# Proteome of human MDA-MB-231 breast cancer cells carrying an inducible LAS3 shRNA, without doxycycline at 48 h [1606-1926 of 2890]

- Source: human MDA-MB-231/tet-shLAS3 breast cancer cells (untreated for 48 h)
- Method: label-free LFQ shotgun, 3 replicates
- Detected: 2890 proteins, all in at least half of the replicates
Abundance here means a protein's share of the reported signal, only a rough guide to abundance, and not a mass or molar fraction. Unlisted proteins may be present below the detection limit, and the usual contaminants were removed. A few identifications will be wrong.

- TPD52 [51 ppm]
- ILVBL [51 ppm]
- VRK1 [51 ppm]
- HYPK [50 ppm, seen in 2 of 3]
- FHL1 [50 ppm]
- BOP1 [50 ppm]
- ESAM [50 ppm]
- SLC16A3 [50 ppm]
- SCCPDH [50 ppm]
- CYB5R1 [50 ppm]
- NFIC [50 ppm]
- NOP16 [50 ppm]
- CNP [50 ppm]
- NAXE [50 ppm]
- AHCTF1 [50 ppm]
- PACSIN2 [50 ppm]
- ZW10 [50 ppm]
- IDH3B [50 ppm]
- TBL3 [50 ppm]
- PRPSAP1 [50 ppm]
- CCNH [50 ppm, seen in 2 of 3]
- SOAT1 [50 ppm]
- GMPPB [49 ppm]
- TCERG1 [49 ppm]
- IGF2R [49 ppm]
- ACADM [49 ppm]
- POGLUT3 [49 ppm]
- MAVS [49 ppm]
- HIBADH [49 ppm]
- TBCD [49 ppm]
- SEC23IP [49 ppm]
- CDK2 [49 ppm]
- GMFB [49 ppm]
- STX5 [49 ppm]
- OGT [49 ppm]
- SNX6 [49 ppm]
- AASDHPPT [48 ppm]
- NAE1 [48 ppm]
- ABRACL [48 ppm, seen in 2 of 3]
- POLDIP3 [48 ppm]
- ANKRD28 [48 ppm]
- DEGS1 [48 ppm]
- TRMT6 [48 ppm]
- TACC3 [48 ppm]
- TMEM165 [48 ppm]
- DUSP3 [48 ppm]
- SEPHS1 [48 ppm]
- STUB1 [48 ppm]
- AP1G1 [48 ppm]
- STT3B [48 ppm]
- GATD3 [48 ppm]
- FAM98B [48 ppm]
- DDX19A/DDX19B [47 ppm]
- ZFR [47 ppm]
- TMEM263 [47 ppm]
- PMPCB [47 ppm]
- SART1 [47 ppm]
- CHERP [47 ppm]
- PAF1 [47 ppm]
- PGRMC2 [47 ppm]
- PTPA [47 ppm]
- LSM14B [47 ppm]
- RNF20 [47 ppm]
- LSM8 [47 ppm]
- PTPN14 [47 ppm]
- CUL4A [47 ppm]
- FMNL1 [47 ppm]
- PLEKHA5 [47 ppm]
- BIN1 [47 ppm]
- KCTD12 [47 ppm]
- UTRN [47 ppm]
- IDH3G [47 ppm]
- CSNK2A2 [47 ppm]
- RAB35 [46 ppm]
- PRPSAP2 [46 ppm]
- LPCAT1 [46 ppm]
- GNAI3 [46 ppm]
- NUMB [46 ppm]
- THOC2 [46 ppm]
- PGM3 [46 ppm]
- PITRM1 [46 ppm]
- BCAT1 [46 ppm]
- GPAT3 [46 ppm]
- COPS5 [46 ppm]
- NUP160 [46 ppm]
- SEC24B [46 ppm]
- PPP1R14B [46 ppm]
- PFKM [46 ppm]
- XPNPEP1 [46 ppm]
- DPM1 [46 ppm]
- SDAD1 [46 ppm]
- BID [46 ppm]
- CELF1 [46 ppm]
- DHX16 [45 ppm]
- TRANK1 [45 ppm]
- GNPNAT1 [45 ppm]
- MRE11 [45 ppm]
- ARFGEF2 [45 ppm]
- LIG1 [45 ppm]
- NSDHL [45 ppm]
- PLS1 [45 ppm]
- ARAF [45 ppm]
- WNK3 [45 ppm]
- RUFY1 [45 ppm]
- IQGAP3 [44 ppm]
- CAMK2D [44 ppm]
- SYMPK [44 ppm, seen in 2 of 3]
- CGGBP1 [44 ppm]
- RRP1B [44 ppm]
- NUP88 [44 ppm]
- MTHFD1L [44 ppm]
- PRPF31 [44 ppm]
- PPP4R3A [44 ppm]
- DCTN4 [44 ppm]
- POLR1A [44 ppm]
- ACACA [44 ppm]
- MT-CO2 [44 ppm]
- MTREX [44 ppm]
- RAVER1 [44 ppm]
- RAB8B [44 ppm]
- LRBA [44 ppm]
- DNAJC8 [43 ppm]
- SAMM50 [43 ppm]
- FAM3C [43 ppm]
- SVIL [43 ppm]
- IMPDH1 [43 ppm]
- KRR1 [43 ppm]
- TAPBP [43 ppm]
- ZFAND1 [43 ppm]
- TMED9 [43 ppm]
- KIF4A [43 ppm]
- GMDS [43 ppm]
- GNAS [43 ppm]
- ECH1 [43 ppm]
- RTN3 [43 ppm, seen in 2 of 3]
- CASP3 [43 ppm]
- NPC2 [43 ppm]
- SLC7A5 [43 ppm]
- GAMT [43 ppm]
- PCYT2 [43 ppm]
- NCLN [43 ppm]
- FRYL [43 ppm]
- HCCS [42 ppm]
- NUP153 [42 ppm]
- NEXN [42 ppm]
- DFFA [42 ppm]
- SNW1 [42 ppm]
- RRAGA/RRAGB [42 ppm]
- VAPB [42 ppm]
- RIGI [42 ppm]
- IRF2BP2 [42 ppm]
- DDX23 [42 ppm]
- GNS [42 ppm]
- BCAS2 [42 ppm]
- EXOSC3 [42 ppm, seen in 2 of 3]
- GLS [42 ppm]
- CIAO1 [42 ppm]
- NUB1 [41 ppm]
- CBX1 [41 ppm]
- MBOAT7 [41 ppm]
- MEMO1 [41 ppm]
- DUSP4 [41 ppm]
- PPID [41 ppm]
- GORASP2 [41 ppm]
- MAGT1 [41 ppm]
- VPS29 [41 ppm]
- NUFIP2 [41 ppm]
- CUL3 [41 ppm]
- EXOSC7 [41 ppm]
- CHMP4B [41 ppm]
- RPL7L1 [41 ppm]
- OGFOD1 [41 ppm]
- ALDH3A2 [41 ppm]
- CHCHD4 [40 ppm]
- PAPSS2 [40 ppm]
- TCEA1 [40 ppm]
- YAP1 [40 ppm]
- SF3B4 [40 ppm]
- CPSF3 [40 ppm]
- PCNT [40 ppm]
- CLNS1A [40 ppm]
- MGST3 [40 ppm]
- TBC1D2 [40 ppm]
- SNAP29 [40 ppm]
- MAP2K1 [40 ppm]
- VPS4A [40 ppm]
- WDR36 [40 ppm]
- DCTPP1 [39 ppm]
- NUP43 [39 ppm]
- POR [39 ppm]
- MOGS [39 ppm]
- CPT1A [39 ppm, seen in 2 of 3]
- TRAM1 [39 ppm]
- POP1 [39 ppm]
- EIF2B2 [39 ppm]
- APPL1 [39 ppm]
- ROCK2 [39 ppm]
- HBS1L [39 ppm]
- FRG1 [39 ppm]
- PODXL [39 ppm]
- CCNDBP1 [39 ppm]
- PTRH2 [39 ppm]
- CDCP1 [39 ppm]
- HMGN5 [39 ppm]
- PCM1 [38 ppm]
- ATAD1 [38 ppm]
- MYH10 [38 ppm]
- FIP1L1 [38 ppm]
- ACP1 [38 ppm]
- PITHD1 [38 ppm]
- RBBP9 [38 ppm]
- IGF2BP2 [38 ppm]
- ITGA5 [38 ppm]
- FKBP2 [38 ppm]
- RAPH1 [38 ppm]
- GLB1 [38 ppm]
- TM9SF4 [38 ppm]
- SRSF5 [38 ppm]
- PPP4R1 [38 ppm]
- CST3 [38 ppm]
- EXOSC9 [38 ppm]
- HECTD1 [38 ppm]
- ATP5MG [37 ppm]
- DIMT1 [37 ppm]
- RAD23A [37 ppm]
- PUM1 [37 ppm]
- SCRIB [37 ppm]
- ADRM1 [37 ppm]
- GNPAT [37 ppm]
- PPP1R8 [37 ppm]
- POLR1D [37 ppm]
- PLAUR [37 ppm]
- CSK [37 ppm]
- NRP1 [37 ppm]
- LAMTOR5 [37 ppm]
- TSNAX [37 ppm]
- ALDH1B1 [37 ppm]
- ABCA13 [37 ppm, seen in 2 of 3]
- PWP2 [37 ppm]
- PDS5B [37 ppm]
- SPCS3 [37 ppm]
- NFXL1 [37 ppm]
- ATP5MF [37 ppm]
- MGST1 [37 ppm]
- TIPRL [37 ppm]
- RAB1A [37 ppm]
- ANXA4 [37 ppm]
- HLA-C [36 ppm]
- TMF1 [36 ppm]
- RB1 [36 ppm]
- NDUFAB1 [36 ppm]
- EPB41L2 [36 ppm]
- KDM1A [36 ppm]
- OSGEP [36 ppm]
- ARHGAP29 [36 ppm]
- TFIP11 [36 ppm, seen in 2 of 3]
- DRG2 [36 ppm]
- MRPL40 [36 ppm]
- HAGH [36 ppm, seen in 2 of 3]
- WDFY1 [36 ppm]
- TBRG4 [36 ppm]
- PPP1CC [36 ppm]
- GLRX [36 ppm]
- TAP2 [36 ppm]
- ENPP1 [36 ppm]
- TEAD1 [36 ppm]
- NUDT9 [36 ppm]
- RBM10 [36 ppm]
- NDRG3 [36 ppm]
- COPS7A [36 ppm]
- NAGK [36 ppm]
- PAIP1 [36 ppm]
- PTPN23 [36 ppm]
- PATL1 [36 ppm]
- CNPY3 [35 ppm, seen in 2 of 3]
- GMPR2 [35 ppm]
- SH2D4A [35 ppm, seen in 2 of 3]
- SF3B6 [35 ppm]
- PKP2 [35 ppm]
- AQR [35 ppm]
- EPN1 [35 ppm]
- FKBP5 [35 ppm]
- RABIF [35 ppm]
- DYNLT1 [35 ppm]
- PPP1R11 [35 ppm]
- MOB4 [35 ppm]
- MEAK7 [35 ppm]
- MAPKAPK3 [35 ppm]
- MRPL12 [35 ppm]
- CARM1 [34 ppm]
- CTSZ [34 ppm]
- PMPCA [34 ppm]
- GPRC5A [34 ppm]
- NOC3L [34 ppm]
- GLG1 [34 ppm]
- UBR7 [34 ppm]
- NT5C2 [34 ppm]
- DTD1 [34 ppm]
- LAMP2 [34 ppm]
- DERA [34 ppm]
- NRBP1 [34 ppm]
- ADNP [34 ppm]
- NDUFS1 [34 ppm]
- NPTN [34 ppm, seen in 2 of 3]
- HPF1 [34 ppm]
- PTDSS1 [34 ppm]
- IFIT5 [34 ppm]
- NOC2L [33 ppm]
- PIGS [33 ppm]
- VPS28 [33 ppm]
- SPTLC1 [33 ppm]
- MRPS25 [33 ppm]
- EEF1A2 [33 ppm]
- TRIP13 [33 ppm]
- CTBP2 [33 ppm]
- ECI1 [33 ppm]
- DRG1 [33 ppm]
- BPTF [33 ppm, seen in 2 of 3]
- UNC45A [33 ppm]
- CGAS [33 ppm]
- GOSR1 [33 ppm]